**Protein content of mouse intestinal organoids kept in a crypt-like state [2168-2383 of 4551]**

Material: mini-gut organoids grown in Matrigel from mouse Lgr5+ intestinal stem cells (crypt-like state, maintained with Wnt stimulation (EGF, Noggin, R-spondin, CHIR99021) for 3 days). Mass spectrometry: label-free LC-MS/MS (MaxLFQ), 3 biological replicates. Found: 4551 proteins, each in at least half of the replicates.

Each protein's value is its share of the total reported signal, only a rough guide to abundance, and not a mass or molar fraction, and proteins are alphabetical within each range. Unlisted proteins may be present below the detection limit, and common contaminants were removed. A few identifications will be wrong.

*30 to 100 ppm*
- Abhd14b – Putative protein-lysine deacylase ABHD14B
- Acot1 – Acyl-coenzyme A thioesterase 1
- Acot8 – Acyl-coenzyme A thioesterase 8
- Agk – Acylglycerol kinase, mitochondrial
- Akap1 – A-kinase anchor protein 1, mitochondrial
- Aldh6a1 – Methylmalonate-semialdehyde/malonate-semialdehyde dehydrogenase [acylating], mitochondrial
- Ap1s1 – AP-1 complex subunit sigma-1A
- Apobec3 – DNA dC->dU-editing enzyme APOBEC-3
- Aqp1 – Aquaporin-1
- Atp6v1c1 – V-type proton ATPase subunit C 1
- Baz1a – Bromodomain adjacent to zinc finger domain protein 1A
- Bola1 – BolA-like protein 1
- Casp6 – Caspase-6
- Ccdc124 – Coiled-coil domain-containing protein 124
- Cdc73 – Parafibromin
- Cdipt – CDP-diacylglycerol--inositol 3-phosphatidyltransferase
- Cdk2 – Cyclin-dependent kinase 2
- Cdk4 – Cyclin-dependent kinase 4
- Cdk6 – Cyclin-dependent kinase 6
- Chmp2a – Charged multivesicular body protein 2a
- Cnot9 – CCR4-NOT transcription complex subunit 9
- Cops3 – COP9 signalosome complex subunit 3
- Cops7a – COP9 signalosome complex subunit 7a
- Coro7 – Coronin-7
- Cpd – Carboxypeptidase D
- Cpped1 – Serine/threonine-protein phosphatase CPPED1
- Cpsf7 – Cleavage and polyadenylation specificity factor subunit 7
- Csrp1 – Cysteine and glycine-rich protein 1
- Cstf3 – Cleavage stimulation factor subunit 3
- Ctr9 – RNA polymerase-associated protein CTR9 homolog
- Cul2 – Cullin-2
- Cwc15 – Spliceosome-associated protein CWC15 homolog
- Cyp2c29 – Cytochrome P450 2C29
- Dcaf8 – DDB1- and CUL4-associated factor 8
- Ddrgk1 – DDRGK domain-containing protein 1
- Decr2 – Peroxisomal 2,4-dienoyl-CoA reductase [(3E)-enoyl-CoA-producing]
- Dpm1 – Dolichol-phosphate mannosyltransferase subunit 1
- Dpp4 – Dipeptidyl peptidase 4
- Dynlrb1 – Dynein light chain roadblock-type 1
- Eif2b5 – Translation initiation factor eIF2B subunit epsilon
- Eml2 – Echinoderm microtubule-associated protein-like 2
- Eny2 – Transcription and mRNA export factor ENY2
- Far1 – Fatty acyl-CoA reductase 1
- Frk – Tyrosine-protein kinase FRK
- Fth1 – Ferritin heavy chain
- Galk2 – N-acetylgalactosamine kinase
- Gemin5 – Gem-associated protein 5
- Gigyf2 – GRB10-interacting GYF protein 2
- Glrx – Glutaredoxin-1
- Gmfb – Glia maturation factor beta
- Gsk3b – Glycogen synthase kinase-3 beta
- Gstk1 – Glutathione S-transferase kappa 1
- Gstm5 – Glutathione S-transferase Mu 5
- Hexa – Beta-hexosaminidase subunit alpha
- Hnrnpdl – Heterogeneous nuclear ribonucleoprotein D-like
- Hsd17b7 – 3-keto-steroid reductase/17-beta-hydroxysteroid dehydrogenase 7
- Hydin – Hydrocephalus-inducing protein
- Ier3ip1 – Immediate early response 3-interacting protein 1
- Il1rn – Interleukin-1 receptor antagonist protein
- Ints4 – Integrator complex subunit 4
- Ipo9 – Importin-9
- Jpt1 – Jupiter microtubule associated homolog 1
- Kras – GTPase KRas
- Lamtor3 – Ragulator complex protein LAMTOR3
- Lnpep – Leucyl-cystinyl aminopeptidase
- Lrpap1 – Alpha-2-macroglobulin receptor-associated protein
- Lsm2 – U6 snRNA-associated Sm-like protein LSm2
- Map7 – Ensconsin
- Marf1 – Meiosis regulator and mRNA stability factor 1
- Memo1 – Protein MEMO1
- Mfsd10 – Major facilitator superfamily domain-containing protein 10
- Mpdu1 – Mannose-P-dolichol utilization defect 1 protein
- Mrpl50 – Large ribosomal subunit protein mL50
- Mrpl53 – Large ribosomal subunit protein mL53
- Mrpl58 – Large ribosomal subunit protein mL62
- Mrps11 – Small ribosomal subunit protein uS11m
- Msi2 – RNA-binding protein Musashi homolog 2
- Mtnd5 – NADH-ubiquinone oxidoreductase chain 5
- Mvk – Mevalonate kinase
- Nfu1 – NFU1 iron-sulfur cluster scaffold homolog, mitochondrial
- Nip7 – 60S ribosome subunit biogenesis protein NIP7 homolog
- Nol6 – Nucleolar protein 6
- Nup54 – Nuclear pore complex protein Nup54
- Oxnad1 – Oxidoreductase NAD-binding domain-containing protein 1
- Pam16 – Mitochondrial import inner membrane translocase subunit TIM16
- Papss1 – Bifunctional 3'-phosphoadenosine 5'-phosphosulfate synthase 1
- Pdcd10 – Programmed cell death protein 10
- Pdlim7 – PDZ and LIM domain protein 7
- Pla2g4a – Cytosolic phospholipase A2
- Plscr1 – Phospholipid scramblase 1
- Pof1b – Protein POF1B
- Ppip5k2 – Inositol hexakisphosphate and diphosphoinositol-pentakisphosphate kinase 2
- Ppm1a – Protein phosphatase 1A
- Prdm11 – PR domain-containing protein 11
- Psmg1 – Proteasome assembly chaperone 1
- Pym1 – Partner of Y14 and mago
- Rab11fip1 – Rab11 family-interacting protein 1
- Rrp1 – Ribosomal RNA processing protein 1 homolog A
- Scamp2 – Secretory carrier-associated membrane protein 2
- Scamp3 – Secretory carrier-associated membrane protein 3
- Sdhd – Succinate dehydrogenase [ubiquinone] cytochrome b small subunit, mitochondrial
- Sel1l – Protein sel-1 homolog 1
- Sephs1 – Selenide, water dikinase 1
- Sf3b6 – Splicing factor 3B subunit 6
- Sigmar1 – Sigma non-opioid intracellular receptor 1
- Skt – Sickle tail protein
- Slc25a22 – Mitochondrial glutamate carrier 1
- Smarcb1 – SWI/SNF-related matrix-associated actin-dependent regulator of chromatin subfamily B member 1
- Snap23 – Synaptosomal-associated protein 23
- Snx9 – Sorting nexin-9
- Spryd4 – SPRY domain-containing protein 4
- Strbp – Spermatid perinuclear RNA-binding protein
- Strn – Striatin
- Tamm41 – Phosphatidate cytidylyltransferase, mitochondrial
- Tmem30b – Cell cycle control protein 50B
- Trappc3 – Trafficking protein particle complex subunit 3
- Urod – Uroporphyrinogen decarboxylase
- Utp4 – U3 small nucleolar RNA-associated protein 4 homolog
- Vac14 – Protein VAC14 homolog
- Vars2 – Valine--tRNA ligase, mitochondrial
- Zc3h4 – Zinc finger CCCH domain-containing protein 4
- Zc3hav1 – Zinc finger CCCH-type antiviral protein 1
- Znf326 – DBIRD complex subunit ZNF326
- Znf638 – Zinc finger protein 638
- Znf706 – Zinc finger protein 706

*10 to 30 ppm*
- Acnat1/Acnat2 – Acyl-coenzyme A amino acid N-acyltransferase 1
- Acox2 – Peroxisomal acyl-coenzyme A oxidase 2
- Acy1 – Aminoacylase-1
- Alcam – CD166 antigen
- Aldh1a7 – Aldehyde dehydrogenase, cytosolic 1
- Apoo – MICOS complex subunit Mic26
- Arl8a – ADP-ribosylation factor-like protein 8A
- Basp1 – Brain acid soluble protein 1
- Bccip – BRCA2 and CDKN1A-interacting protein
- Carm1 – Histone-arginine methyltransferase CARM1
- Ceacam1 – Cell adhesion molecule CEACAM1
- Clybl – Citramalyl-CoA lyase, mitochondrial
- Coq6 – Ubiquinone biosynthesis monooxygenase COQ6, mitochondrial
- Csnk1d/Csnk1e – Casein kinase I isoform delta
- Dnajb1 – DnaJ homolog subfamily B member 1
- Dock1 – Dedicator of cytokinesis protein 1
- Dus3l – tRNA-dihydrouridine(47) synthase [NAD(P)(+)]-like
- Echdc1 – Ethylmalonyl-CoA decarboxylase
- Eci2 – Enoyl-CoA delta isomerase 2
- Eed – Polycomb protein EED
- Exosc2 – Exosome complex component RRP4
- Fmo5 – Flavin-containing monooxygenase 5
- Fuca1 – Tissue alpha-L-fucosidase
- Fut8 – Alpha-(1,6)-fucosyltransferase
- Galnt4 – Polypeptide N-acetylgalactosaminyltransferase 4
- Gclc – Glutamate--cysteine ligase catalytic subunit
- Grb2 – Growth factor receptor-bound protein 2
- Grsf1 – G-rich sequence factor 1
- H2-D1/H2-L – H-2 class I histocompatibility antigen, D-B alpha chain
- H6pd – GDH/6PGL endoplasmic bifunctional protein
- Hmga2 – High mobility group protein HMGI-C
- Igbp1 – Immunoglobulin-binding protein 1
- IntS13 – Integrator complex subunit 13
- Kif11 – Kinesin-like protein KIF11
- Mad1l1 – Mitotic spindle assembly checkpoint protein MAD1
- Mcat – Malonyl-CoA-acyl carrier protein transacylase, mitochondrial
- Micos10 – MICOS complex subunit Mic10
- Mocs3 – Adenylyltransferase and sulfurtransferase MOCS3
- Mov10 – Putative helicase MOV-10
- Mycbp – c-Myc-binding protein
- Nbeal2 – Neurobeachin-like protein 2
- Nemf – Ribosome quality control complex subunit NEMF
- Nipsnap2 – Protein NipSnap homolog 2
- Nit1 – Deaminated glutathione amidase
- Noa1 – Nitric oxide-associated protein 1
- Noc4l – Nucleolar complex protein 4 homolog
- Nol9 – Polynucleotide 5'-hydroxyl-kinase NOL9
- Nudt19 – Acyl-coenzyme A diphosphatase NUDT19
- Nufip2 – FMR1-interacting protein NUFIP2
- Nup58 – Nucleoporin p58/p45
- Oxa1l – Mitochondrial inner membrane protein OXA1L
- P10404 – MLV-related proviral Env polyprotein
- Pafah2 – Platelet-activating factor acetylhydrolase 2, cytoplasmic
- Pak1 – Serine/threonine-protein kinase PAK 1
- Parn – Poly(A)-specific ribonuclease PARN
- Pde12 – 2',5'-phosphodiesterase 12
- Pex11b – Peroxisomal membrane protein 11B
- Pin1 – Peptidyl-prolyl cis-trans isomerase NIMA-interacting 1
- Pisd – Phosphatidylserine decarboxylase proenzyme, mitochondrial
- Pld1 – Phospholipase D1
- Plekha6 – Pleckstrin homology domain-containing family A member 6
- Ppme1 – Protein phosphatase methylesterase 1
- Ppp3ca – Protein phosphatase 3 catalytic subunit alpha
- Ptpn11 – Tyrosine-protein phosphatase non-receptor type 11
- Rab3d – Ras-related protein Rab-3D
- Rcn2 – Reticulocalbin-2
- Rhot2 – Mitochondrial Rho GTPase 2
- Rif1 – Telomere-associated protein RIF1
- Riox2 – Ribosomal oxygenase 2
- Rras2 – Ras-related protein R-Ras2
- Sarg – Specifically androgen-regulated gene protein
- Sars2 – Serine--tRNA ligase, mitochondrial
- Scamp1 – Secretory carrier-associated membrane protein 1
- Sdf4 – 45 kDa calcium-binding protein
- Sh2d4a – SH2 domain-containing protein 4A
- Slc7a1 – High affinity cationic amino acid transporter 1
- Smndc1 – Survival of motor neuron-related-splicing factor 30
- Smpd3 – Sphingomyelin phosphodiesterase 3
- Stim1 – Stromal interaction molecule 1
- Sult1b1 – Sulfotransferase 1B1
- Sult1d1 – Sulfotransferase 1 family member D1
- Surf1 – Surfeit locus protein 1
- Tapbp – Tapasin
- Tbc1d15 – TBC1 domain family member 15
- Tmtc3 – Protein O-mannosyl-transferase TMTC3
- Tomm7 – Mitochondrial import receptor subunit TOM7 homolog
- Tram1 – Translocating chain-associated membrane protein 1
- Utp6 – U3 small nucleolar RNA-associated protein 6 homolog
- Vps26b – Vacuolar protein sorting-associated protein 26B
- Zc3h14 – Zinc finger CCCH domain-containing protein 14
- Zfr – Zinc finger RNA-binding protein